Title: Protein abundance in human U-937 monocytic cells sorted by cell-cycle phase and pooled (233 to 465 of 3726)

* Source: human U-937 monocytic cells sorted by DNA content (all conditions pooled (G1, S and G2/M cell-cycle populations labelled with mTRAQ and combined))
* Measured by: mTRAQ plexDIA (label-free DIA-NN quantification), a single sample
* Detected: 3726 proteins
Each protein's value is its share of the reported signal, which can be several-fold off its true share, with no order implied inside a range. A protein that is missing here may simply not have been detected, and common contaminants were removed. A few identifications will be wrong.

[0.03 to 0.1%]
* ACTN4
* ACTR2
* ACTR3
* AHCY
* ALDOC
* ANP32A
* ANP32B
* ANPEP
* APEX1
* ATP6V1H
* BANF1
* BLTP3A
* CALU
* CAPZA1
* CAPZB
* CARHSP1
* CAVIN2
* CBX5
* CCT2
* CCT3
* CCT4
* CCT5
* CCT6A
* CDC37
* CKAP4
* CLEC5A
* CLTA
* COPA
* COPE
* COX5A
* CS
* DARS1
* DCP1A
* DCTN1
* DDAH1
* DDT
* DDX17
* DDX21
* DDX3X
* DHX9
* DKC1
* DPYSL2
* EIF1AX
* EIF2A
* EIF2S1
* EIF2S3
* EIF3C
* EIF3J
* ENO3
* EPRS1
* EPS15
* ERP29
* ETFB
* EZR
* FAH
* FASN
* FAU
* FERMT3
* FH
* FLOT1
* FUBP1
* GARS1
* GART
* GPNMB
* GRN
* GSTO1
* HADHA
* HCFC1
* HDDC2
* HMGA1
* HMGB2
* HNRNPAB
* HNRNPH3
* HNRNPL
* HNRNPR
* HSP90AB4P
* HSPA1A/HSPA1B
* HSPA4
* HSPA6
* IARS2
* ICAM1
* IDH1
* IDH2
* ILF2
* IPO5
* IQGAP1
* IREB2
* ITGB2
* ITPA
* KPNB1
* LAMP1
* LAMP2
* LASP1
* LRPAP1
* LRRC59
* LSM2
* LTA4H
* MACROH2A1
* MANF
* MAP4
* MATR3
* MAVS
* MCM2
* MCM3
* MCM4
* MCM5
* MCM7
* MTHFD1
* MX2
* MYDGF
* MYL12B/MYL12A
* MYO9A
* NARS1
* NDUFAF2
* NEDD8
* NHERF1
* NME1
* NONO
* NUDC
* NUDT21
* NUP188
* PA2G4
* PABPC1
* PAICS
* PARP1
* PCBP1
* PCBP2
* PCMT1
* PDAP1
* PDCD6IP
* PDHB
* PDIA4
* PEBP1
* PHGDH
* PLAA
* PLIN3
* PNP
* PRDX2
* PRDX3
* PRKCSH
* PRPF19
* PRPF8
* PSMA1
* PSMB1
* PSMC5
* PSME1
* PYGL
* QARS1
* RAB14
* RAB1A
* RAB27A
* RAB28
* RAB7A
* RACK1
* RAN
* RANBP1
* RBM3
* RBMX
* RCC1
* RCC2
* RHOA
* RPA1
* RPL11
* RPL12
* RPL13
* RPL21
* RPL22
* RPL23
* RPL24
* RPL26/RPL26L1
* RPL27
* RPL27A
* RPL28
* RPL29
* RPL3
* RPL30
* RPL32
* RPL34
* RPL36A/RPL36AL
* RPL6
* RPL7
* RPL8
* RPL9
* RPLP0
* RPN1
* RPS14
* RPS25
* RPS27
* RPS29
* RPS5
* RPS9
* SERBP1
* SFPQ
* SGTA
* SLC25A5/SLC25A6
* SLK
* SMC3
* SND1
* SNRNP70
* SNX3
* SOD2
* SQOR
* SRSF1
* SRSF11
* SRSF2
* ST13
* STIP1
* STK4
* SUPT16H
* TAGLN2
* TCP1
* THOC7
* THRAP3
* THUMPD3
* TIMM9
* TIPRL
* TLN2
* TMCO1
* TRAP1
* TRIM28
* TRIM33
* TSN
* TUBA1A
* TUBB6
* TXNDC12
* TXNL1
* U2AF2
* UBE2I
* UBE2L3
* UQCRQ
* VAPA
* WARS1
* XRCC5